# Copper-exporting P-type ATPase (copA) in Staphylococcus aureus [Q2FV64]

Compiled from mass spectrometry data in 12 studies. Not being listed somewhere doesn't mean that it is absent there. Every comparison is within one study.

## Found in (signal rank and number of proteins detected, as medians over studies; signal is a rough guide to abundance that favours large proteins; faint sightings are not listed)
cultured cells: rank 830 of 1500 (8 studies, middle half 730 to 960)

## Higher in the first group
Staphylococcus aureus USA300 JE2 strains grown in Mueller-Hinton broth; monensin-resistant mutant 2 vs susceptible parent strain: 1.5-fold (n=2)
Staphylococcus aureus USA300 JE2 strains grown in Mueller-Hinton broth; monensin-resistant mutant 4 vs susceptible parent strain: 1.5-fold (n=2)
Staphylococcus aureus NCTC 8325 cultures in exponential growth phase; 0.39 µM I16 vs DMSO, exponential phase: 8.7-fold (n=3)
Staphylococcus aureus NCTC 8325 cultures in exponential growth phase; 3.13 µM I16 vs DMSO, exponential phase: 56-fold (n=3)
Staphylococcus aureus NCTC 8325 cultures in stationary growth phase; 0.39 µM I16 vs DMSO, stationary phase: 2.5-fold (n=3)
Staphylococcus aureus NCTC 8325 cultures in stationary growth phase; 3.13 µM I16 vs DMSO, stationary phase: 23-fold (n=3)
Staphylococcus aureus USA300 LAC wild-type cells grown in TSB; 500 µM 2,2-dipyridyl (6 h) vs untreated: 1.8-fold (n=3)
Staphylococcus aureus USA300 Lac (JE2) cells; 6 µM L15 (5 h) vs DMSO: 2.1-fold (n=4)
cells of Staphylococcus aureus USA300 LAC grown in TSB; 16 h vs 3 h of growth: 1.6-fold (n=4)
Staphylococcus aureus JE2 (MRSA) cultures grown on agar; growth on bovine serum vs growth on BHI: 3.8-fold (n=5)
Staphylococcus aureus JE2 (MRSA) cultures grown on agar; growth in milk vs growth on BHI: 2.2-fold (n=5)

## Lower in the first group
Staphylococcus aureus USA300 JE2 transposon mutants grown overnight in Todd Hewitt broth; Stk1 (pknB) disruption vs control sdrE disruption: 1.5-fold (n=4)
S. aureus Newman cultured in TSB; crizotinib (0.5x MIC, 2 h) vs untreated: 1.6-fold (n=3)
Staphylococcus aureus USA300 JE2 strains grown in Mueller-Hinton broth; monensin-resistant mutant 1 vs susceptible parent strain: 1.4-fold (n=2)
Staphylococcus aureus USA300 JE2 strains grown in Mueller-Hinton broth; monensin-resistant mutant 3 vs susceptible parent strain: 1.6-fold (n=2)
Staphylococcus aureus JE2 (MRSA) cultures grown on agar; growth in milk vs growth on bovine serum: 1.6-fold (n=5)